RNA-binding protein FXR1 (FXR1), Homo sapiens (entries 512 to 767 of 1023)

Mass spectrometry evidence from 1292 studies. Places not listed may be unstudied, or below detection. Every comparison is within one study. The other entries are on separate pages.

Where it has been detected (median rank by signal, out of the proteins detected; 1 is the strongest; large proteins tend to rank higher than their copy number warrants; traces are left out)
  colon organoids; no. 1200 of 3300 (3 studies, 690 to 1200)
  H1944 cells; no. 1000 of 2700 (1 study)
  vertebra bone marrow; no. 1500 of 5400 (1 study)
  placenta barrier model; no. 1700 of 7000 (1 study)
  HGEK-16 gingival keratinocytes (Homo sapiens with Aggregatibacter aphrophilus with Aggregatibacter actinomycetemcomitans); no. 1200 of 3300 (1 study)
  esophagus; no. 1500 of 5800 (3 studies, 600 to 1900)
  HFE cells; no. 820 of 1700 (1 study)
  intestine; no. 1000 of 2600 (1 study)
  Capan-2 cells; no. 990 of 2400 (3 studies, 980 to 1400)
  bone marrow mesenchymal stromal cells; no. 1400 of 4800 (2 studies)
  anterior lens capsule; no. 1500 of 5500 (1 study)
  SQ20B cells; no. 1200 of 3200 (1 study)
  SNU-475 cells; no. 650 of 1000 (1 study)
  keratinocytes; no. 1300 of 4100 (6 studies, 740 to 2100)
  coronary artery endothelial cells; no. 1100 of 3100 (3 studies, 740 to 1600)
  HGEK-16 gingival keratinocytes (Homo sapiens with Aggregatibacter actinomycetemcomitans); no. 1200 of 3300 (1 study)
  pancreas; no. 1600 of 6200 (3 studies, 1100 to 2000)
  synovial fibroblasts; no. 1600 of 6000 (1 study)
  interventricular septum; no. 1500 of 5400 (1 study)
  thyroid gland; no. 1300 of 4100 (2 studies, 970 to 1700)
  muscle-tendon tissue; no. 1100 of 3000 (1 study)
  cytotrophoblast progenitor cells; no. 1100 of 2900 (1 study)
  colorectal cancer organoids; no. 1600 of 6200 (3 studies, 1200 to 1900)
  HPAC cells; no. 1000 of 2400 (3 studies, 950 to 1100)
  peripheral blood leukocytes; no. 1300 of 4100 (1 study)
  lymphoblastoid cells; no. 1200 of 3600 (2 studies, 1200 to 1300)
  WaGa cells (Homo sapiens with Merkel cell polyomavirus); no. 1300 of 4200 (1 study)
  KM12C cells; no. 1700 of 6800 (1 study)
  granulosa cells; no. 1300 of 4000 (4 studies, 620 to 1600)
  temporal cortex; no. 1400 of 4800 (2 studies, 920 to 2000)
  skeletal muscle; no. 970 of 2100 (16 studies, middle half 700 to 1200)
  Flp-In 293 cells; no. 1800 of 7700 (1 study)
  alveolar type 2 epithelial cells; no. 1100 of 2600 (1 study)
  podocytes; no. 1100 of 2700 (2 studies, 880 to 1300)
  Tig120 fibroblasts; no. 1200 of 3500 (1 study)
  low-density neutrophils; no. 1200 of 3200 (1 study)
  skin tumor; no. 1700 of 6500 (1 study)
  bronchial epithelial cells; no. 1400 of 4600 (2 studies, 1200 to 1700)
  T-REx-293 cells; no. 1800 of 7100 (2 studies, 1200 to 2300)
  OCI-AML2 cells; no. 1500 of 5200 (2 studies, 860 to 2200)
  bone marrow mesenchymal progenitor cells; no. 1200 of 3500 (1 study)
  H4 neuroglioma cells; no. 1200 of 3500 (1 study)
  H1688 cells; no. 990 of 2200 (1 study)
  skeletal muscle myotubes; no. 1200 of 3400 (2 studies, 960 to 1500)
  cardiac microtissue; no. 1200 of 3300 (1 study)
  EA.hy926 cells; no. 1900 of 7900 (2 studies, 1300 to 2500)
  cardiac fibroblasts; no. 1200 of 3200 (2 studies, 970 to 1400)
  CuFi-5 cells; no. 1300 of 3700 (1 study)
  Burkitt lymphoma tumor; no. 1500 of 4900 (1 study)
  H460 cells; no. 1500 of 4800 (2 studies, 1200 to 1800)
  sensorimotor cortex; no. 1200 of 3200 (1 study)
  UPMD2 cells; no. 1200 of 3200 (1 study)
  peripheral blood mononuclear cells; no. 1700 of 6100 (4 studies, 1200 to 3400)
  C1R cells; no. 1000 of 2200 (1 study)
  frontal lobe; no. 1200 of 3000 (1 study)
  cortical plate; no. 1100 of 2600 (1 study)
  HCC1937 cells; no. 1400 of 4100 (1 study)
  small airway; no. 1100 of 2600 (1 study)
  T cells; no. 1400 of 3900 (6 studies, 810 to 1900)
  middle temporal gyrus; no. 1200 of 3200 (1 study)
  HMy2.C1R cells; no. 1900 of 7700 (1 study)
  HaCaT cells; no. 1300 of 3200 (8 studies, middle half 910 to 1600)
  MEG-01 cells; no. 1900 of 7300 (2 studies, 1300 to 2500)
  intrahepatic cholangiocarcinoma cell lines; no. 1100 of 2700 (1 study)
  breast; no. 1700 of 5900 (3 studies, 1100 to 3200)
  endometrial organoids; no. 730 of 1100 (1 study)
  acute myeloid leukemia cells; no. 1500 of 4300 (1 study)
  CD34+ bone marrow cells; no. 1400 of 4100 (1 study)
  SW48 cells; no. 1300 of 3400 (1 study)
  CA1 region of hippocampus; no. 1700 of 5300 (1 study)
  MCF7-TR cells; no. 810 of 1300 (1 study)
  honeycomb cyst airway; no. 1400 of 3500 (1 study)
  HEK293T cells (Homo sapiens with Severe acute respiratory syndrome coronavirus 2); no. 1700 of 5200 (1 study)
  pancreatic islets; no. 1600 of 4700 (3 studies, 1000 to 1900)
  left atrium; no. 1700 of 5300 (1 study)
  menstrual blood-derived mesenchymal stem cells; no. 820 of 1300 (1 study)
  CaOV3 cells; no. 1600 of 5000 (1 study)
  THP-1 macrophages; no. 1600 of 4800 (8 studies, middle half 1400 to 1800)
  leukemic stem/progenitor cells; no. 2000 of 7800 (1 study)
  pancreatic stroma; no. 1000 of 2000 (1 study)
  mobilized peripheral blood CD34+ cells; no. 2100 of 8300 (1 study)
  NUGC cells; no. 1100 of 2200 (1 study)
  organotypic epidermis; no. 1900 of 6700 (1 study)
  aortic smooth muscle cells; no. 1700 of 5300 (1 study)
  kidney organoids; no. 1400 of 3800 (2 studies, 1400 to 1500)
  ovarian carcinoma; no. 1500 of 4400 (1 study)
  MUTZ-3 cells; no. 1500 of 4200 (1 study)
  iPSC-derived macrophages; no. 1700 of 5300 (3 studies, 1400 to 3600)
  heart; no. 1400 of 3500 (2 studies, 780 to 2000)
  diffuse intrinsic pontine glioma cells; no. 1400 of 3300 (1 study)
  MKL-1 cells (Homo sapiens with Merkel cell polyomavirus); no. 1500 of 3900 (1 study)
  dentate gyrus; no. 1600 of 4900 (1 study)
  AML cells; no. 1800 of 6000 (3 studies, 1700 to 1900)
  SiHa cells; no. 900 of 1400 (1 study)
  lung; no. 1600 of 4700 (7 studies, 870 to 2800)
  lung tumor; no. 1600 of 4700 (5 studies, 1400 to 2500)
  LNCaP-abl cells; no. 1000 of 1900 (1 study)
  adrenal gland; no. 1900 of 6300 (3 studies, 1900 to 2100)
  OCI cells; no. 1300 of 2900 (1 study)
  HaCaT cells (Homo sapiens with Human alphaherpesvirus 1); no. 1800 of 5800 (1 study)
  lung airway cells; no. 930 of 1500 (1 study)
  SGBS preadipocytes; no. 1200 of 2600 (1 study)
  left ventricle; no. 1700 of 5000 (5 studies, 1400 to 2500)
  Huh7 cells (Homo sapiens with Zika virus); no. 1000 of 1800 (1 study)
  Flp-In T-REx 293 cells; no. 2200 of 8300 (1 study)
  teratoma; no. 1400 of 3400 (1 study)
  naive T cells; no. 1800 of 5400 (1 study)
  OE33 cells; no. 1700 of 4600 (2 studies, 840 to 2500)
  kidney tubulointerstitium; no. 2000 of 6800 (1 study)
  circulating osteoprogenitor cells; no. 1300 of 2900 (1 study)
  HEK293 Flp-In cells; no. 2300 of 8400 (1 study)
  ES-2 cells; no. 1700 of 4800 (1 study)
  glioblastoma tumor; no. 1400 of 3100 (1 study)
  jejunal enteroids; no. 2100 of 6700 (1 study)
  BxPC-3 cells; no. 1500 of 3300 (3 studies, 840 to 1500)
  AGS cells; no. 1800 of 5300 (3 studies, 1800 to 2300)
  memory T cells; no. 1900 of 5500 (1 study)
  brain; no. 1900 of 5700 (2 studies)
  thoracic aorta; no. 2100 of 6800 (1 study)
  SaOS-2 cells; no. 2100 of 7000 (1 study)
  NLF cells; no. 1500 of 3600 (1 study)
  epidermal keratinocytes; no. 1500 of 3400 (2 studies, 1100 to 1900)
  adipose tissue mast cells; no. 1400 of 3000 (1 study)
  paraganglioma; no. 1500 of 3500 (1 study)
  NBL-S cells; no. 1600 of 3900 (1 study)
  high-grade glioma; no. 1500 of 3500 (2 studies, 1000 to 2000)
  liver metastasis; no. 2200 of 7000 (1 study)
  heart left ventricle; no. 1900 of 5500 (3 studies, 1800 to 2100)
  AML blasts; no. 2000 of 5800 (2 studies, 1700 to 2300)
  nasal mucosa; no. 1700 of 4000 (1 study)
  pancreatic tumor stroma; no. 1200 of 1900 (1 study)
  stem cell-derived islets; no. 1800 of 4700 (1 study)
  CD4+ T cells; no. 1900 of 5200 (4 studies, 760 to 2600)
  iPSC-derived microglia; no. 2100 of 6500 (3 studies, 2000 to 3300)
  microglia; no. 2300 of 7200 (1 study)
  hepatic progenitor cells; no. 1600 of 3400 (1 study)
  iPSC-derived midbrain dopaminergic neurons; no. 2200 of 6800 (2 studies, 1600 to 2800)
  skin mast cells; no. 1500 of 2900 (1 study)
  VCaP cells; no. 2200 of 6300 (2 studies, 1400 to 2900)
  intracellular in epithelial cells (Pseudomonas aeruginosa with Homo sapiens); no. 1800 of 4200 (1 study)
  exocrine pancreas parenchyma; no. 1400 of 2500 (1 study)
  exocrine pancreas; no. 2100 of 5800 (2 studies, 1500 to 2700)
  articular chondrocytes; no. 2300 of 7200 (1 study)
  KURAMOCHI cells; no. 2000 of 5100 (1 study)
  melanoma tumor; no. 1400 of 2700 (1 study)
  monocyte-derived macrophages; no. 2000 of 5000 (8 studies, middle half 1800 to 2200)
  MKN cells; no. 1300 of 2200 (1 study)
  pancreatic tumor epithelium; no. 1600 of 3200 (1 study)
  ileum; no. 1700 of 3500 (1 study)
  white matter; no. 1700 of 3600 (3 studies, 1600 to 2200)
  mature monocyte-derived dendritic cells (Homo sapiens with human herpesvirus 1); no. 1700 of 3800 (1 study)
  bone marrow leukemic blasts; no. 1300 of 2200 (1 study)
  craniopharyngioma; no. 1700 of 3600 (1 study)
  3D bone model; no. 1700 of 3300 (1 study)
  MFM223 and MDA-MB-231 cells; no. 2400 of 6900 (1 study)
  pelvis bone marrow; no. 2100 of 5500 (1 study)
  Huh7 cells (Homo sapiens with Dengue virus); no. 1200 of 1800 (1 study)
  pancreatic tumor; no. 2500 of 7600 (3 studies, 1300 to 3400)
  blastocyst; no. 2200 of 5800 (1 study)
  brown adipocytes; no. 1600 of 3100 (1 study)
  bone marrow reticulocytes; no. 1200 of 1700 (1 study)
  hippocampus; no. 1900 of 4200 (3 studies, 1500 to 2400)
  amniotic fluid cells; no. 1500 of 2700 (1 study)
  chronic lymphocytic leukemia cells; no. 1700 of 3400 (2 studies, 1600 to 1800)
  synovial membrane; no. 2500 of 7000 (1 study)
  colorectal tumor; no. 1900 of 4000 (5 studies, 820 to 3500)
  NIH:OVCAR-3 cells; no. 2100 of 4900 (1 study)
  myospheres; no. 1500 of 2500 (1 study)
  head and neck squamous cell carcinoma tumor; no. 2800 of 9200 (1 study)
  CD4+CCR6+ T cells; no. 2100 of 5000 (1 study)
  placental villi (Homo sapiens with Zika virus); no. 1700 of 3200 (1 study)
  CD8+ T cells; no. 1500 of 2600 (3 studies, 1500 to 1600)
  intestinal epithelial cell monolayers; no. 2200 of 5500 (1 study)
  entorhinal cortex; no. 2100 of 4800 (1 study)
  kidney; no. 2000 of 4500 (3 studies, 1900 to 3500)
  mature monocyte-derived dendritic cells (Homo sapiens with human herpesvirus 2); no. 1900 of 3800 (1 study)
  B cells; no. 2100 of 4900 (2 studies, 1900 to 2300)
  colon mucosa; no. 1800 of 3700 (4 studies, 1200 to 3000)
  skull bone marrow; no. 2000 of 4300 (1 study)
  bone marrow; no. 1900 of 3800 (2 studies, 1200 to 2600)
  HepaRG cells; no. 1500 of 2400 (1 study)
  left atrial appendage; no. 1400 of 2200 (1 study)
  BeWo b30 cells; no. 2000 of 4000 (1 study)
  colorectal adenoma; no. 2200 of 5200 (2 studies, 1300 to 3200)
  ascending colon; no. 1500 of 2300 (1 study)
  hepatocyte spheroids; no. 1700 of 3200 (3 studies, 1400 to 1900)
  myocardium; no. 1600 of 2800 (1 study)
  QH cells; no. 1800 of 3500 (1 study)
  perirhinal cortex; no. 2200 of 4900 (1 study)
  activated CD4+ T cells; no. 1800 of 3400 (1 study)
  placental villi; no. 1800 of 3200 (1 study)
  MDA-MB-415 cells; no. 2000 of 4000 (1 study)
  Purkinje cells; no. 1800 of 3400 (1 study)
  monocyte-derived mature dendritic cells (Homo sapiens with Human alphaherpesvirus 2); no. 2000 of 3900 (1 study)
  OVSAHO cells; no. 2300 of 5000 (1 study)
  bile duct; no. 2200 of 4600 (1 study)
  monocyte-derived mature dendritic cells; no. 2000 of 3900 (1 study)
  pelvis; no. 2400 of 5400 (1 study)
  hepatocytes; no. 2200 of 4600 (4 studies, 1700 to 2700)
  adrenal medulla; no. 1600 of 2400 (1 study)
  monocyte-derived mature dendritic cells (Homo sapiens with Human alphaherpesvirus 1); no. 2000 of 3900 (1 study)
  prefrontal cortex; no. 3000 of 8500 (1 study)
  kidney cortex; no. 2600 of 6200 (1 study)
  occipital cortex; no. 2000 of 3800 (1 study)
  C3A cells; no. 1900 of 3400 (1 study)
  monocytes; no. 1700 of 2800 (3 studies, 1400 to 2000)
  melanoma; no. 2800 of 7300 (3 studies, 990 to 3000)
  SK-MEL-2 cells; no. 3000 of 8000 (1 study)
  femoral artery; no. 2000 of 3600 (1 study)
  THP-1 cells (Homo sapiens with Mycobacterium marinum); no. 1800 of 3100 (1 study)
  epidermis of skin equivalent; no. 2000 of 3700 (1 study)
  colon submucosa/wall; no. 1800 of 3000 (1 study)
  monocytes (Homo sapiens with Zika virus); no. 1800 of 2800 (1 study)
  mature monocyte-derived dendritic cells; no. 2100 of 3800 (1 study)
  fibroblastic foci; no. 1700 of 2700 (1 study)
  glomerulus; no. 1800 of 2900 (2 studies, 1200 to 2500)
  cerebellum; no. 2100 of 3800 (2 studies, 1900 to 2300)
  IGROV1 cells; no. 2500 of 5200 (1 study)
  urinary bladder; no. 2300 of 4600 (1 study)
  jejunal enterocytes; no. 2700 of 6200 (1 study)
  macrophages; no. 2200 of 3900 (1 study)
  epithelium overlying fibroblastic foci; no. 1800 of 2500 (1 study)
  LX-2 cells; no. 3000 of 7300 (2 studies, 2700 to 3300)
  HFF cells infected with parasites (Toxoplasma gondii with Homo sapiens); no. 2200 of 4000 (1 study)
  right atrial appendage; no. 2200 of 3900 (1 study)
  intestinal organoid monolayers (Homo sapiens with microbial community); no. 2800 of 6300 (1 study)
  skin; no. 2200 of 3700 (7 studies, 820 to 3000)
  regulatory T cells; no. 2000 of 3100 (1 study)
  colon; no. 2400 of 4600 (4 studies, 1100 to 3100)
  primary hepatocytes; no. 2600 of 5400 (2 studies, 2500 to 2800)
  induced regulatory T cells; no. 2100 of 3500 (1 study)
  CD3+ T cells; no. 2000 of 3100 (1 study)
  frontal cortex; no. 2700 of 5300 (2 studies, 2200 to 3100)
  parietal cortex; no. 2300 of 3700 (1 study)
  prostate cancer organoids; no. 3100 of 7100 (1 study)
  OE19 cells; no. 2100 of 3200 (1 study)
  iPSC-derived dopaminergic neurons; no. 3500 of 8800 (1 study)
  thymus; no. 2100 of 3100 (1 study)
  liver; no. 2600 of 4700 (16 studies, middle half 1900 to 3000)
  spleen; no. 2200 of 3200 (1 study)
  cartilage chondrocytes; no. 2100 of 3100 (1 study)
  temporal lobe; no. 2300 of 3800 (1 study)
  vertebra; no. 2900 of 5700 (1 study)
  intermediate monocytes; no. 2500 of 4100 (1 study)
  skull; no. 2600 of 4200 (2 studies, 2000 to 3100)
  pleura; no. 3000 of 5500 (1 study)
  cerebral cortex; no. 3000 of 5500 (5 studies, 1800 to 3200)
  jejunal mucosa; no. 3300 of 6400 (1 study)
  occipital artery; no. 2700 of 4200 (1 study)
  blood neutrophils; no. 3300 of 5000 (1 study)
  tonsil; no. 3400 of 5000 (1 study)
  cultured adipocytes; no. 3900 of 6000 (1 study)
  LS180 cells; no. 5700 of 11000 (1 study)

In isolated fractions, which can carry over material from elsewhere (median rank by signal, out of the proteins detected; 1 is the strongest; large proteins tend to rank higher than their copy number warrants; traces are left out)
  H1299 cells, nuclear inclusions; no. 150 of 3300 (1 study)
  HEK293F cells, sucrose cushion pellet; no. 140 of 2000 (1 study)
  PC-3 cells, membranes; no. 270 of 4600 (1 study)